Title: Mus musculus Srpx, Sushi-repeat-containing protein SRPX

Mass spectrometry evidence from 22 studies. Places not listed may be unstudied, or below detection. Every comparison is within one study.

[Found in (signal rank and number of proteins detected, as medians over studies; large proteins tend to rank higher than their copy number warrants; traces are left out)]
- back skin dermis  no. 130 of 1900 (1 study)
- cornea (Mus musculus with Homo sapiens)  no. 110 of 830 (1 study)
- cornea  no. 180 of 1000 (2 studies, 100 to 250)
- ear dermis  no. 350 of 2000 (1 study)
- lung fibroblasts  no. 1100 of 7100 (1 study)
- adipose tissue  no. 1900 of 6500 (1 study)
- paw skin  no. 2100 of 6900 (2 studies, 2000 to 2200)
- forepaw  no. 1500 of 3500 (1 study)
- subcutaneous white adipose tissue  no. 2500 of 7100 (2 studies, 1900 to 3000)
- thoracic aorta  no. 3000 of 7900 (1 study)
- nucleus pulposus  no. 2500 of 4300 (1 study)
- skin fibroblasts  no. 3100 of 5400 (1 study)
- sciatic nerve  no. 4200 of 7000 (3 studies, 3800 to 4600)

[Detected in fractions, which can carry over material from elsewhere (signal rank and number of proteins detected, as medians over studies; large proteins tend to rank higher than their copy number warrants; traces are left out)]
- dermal fibroblasts, extracellular matrix  no. 27 of 250 (1 study)
- MC3T3-E1 cells, matrix vesicles  no. 96 of 1600 (1 study)
- MC3T3-E1 osteoblasts, extracellular vesicles  no. 160 of 650 (1 study)

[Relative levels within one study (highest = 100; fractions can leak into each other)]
- paw skin 100, sciatic nerve 30, dorsal root ganglion 17

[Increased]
- femoral diaphysis of C57BL/6J mice flown on the International Space Station; microgravity vs artificial 1 g, both during spaceflight: 1.8-fold (n=5)
- back skin of mice; old vs young: 1.8-fold (n=4)
- superior mesenteric artery of 14-week-old mice; smooth muscle-specific LRP1 knockout vs wild type: quantified only in LRP1 knockout (n=4)

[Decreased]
- secreted proteins in concentrated culture supernatant of mouse 9091 pancreatic cancer cells; trametinib plus nintedanib (3 days) vs untreated: 2.9-fold (n=3)
- inguinal white adipose tissue of adult male C57BL/6J mice; high-fat diet-induced obesity vs chow-fed control: 1.6-fold (n=5)
- quiescent primary lung fibroblasts from mice, grown to confluence in culture; 450 mOsm/l medium vs 350 mOsm/l control, both at 37 °C: 1.5-fold (n=2)
- matrix vesicles isolated from extracellular matrix of MC3T3-E1 mouse osteoblast cultures; day 21 vs day 7 of osteogenic differentiation: 4.1-fold (n=3)
- paw skin (dermis and epidermis) of C57BL/6J mice; 14-week-old vs 4-week-old females: 1.7-fold (n=4)